Title: Sus scrofa XP_020924841.1 (26S proteasome non-ATPase regulatory subunit 6)

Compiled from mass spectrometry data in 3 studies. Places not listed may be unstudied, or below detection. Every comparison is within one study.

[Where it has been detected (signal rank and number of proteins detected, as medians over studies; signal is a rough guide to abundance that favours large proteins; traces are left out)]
muscle satellite cells: #840 of 2700 (1 study)
heart: #880 of 1700 (1 study)
skeletal muscle (thigh): #1100 of 1700 (1 study)
skeletal muscle: #1100 of 1800 (2 studies, 940 to 1200)
skeletal muscle (upper arm): #1100 of 1600 (1 study)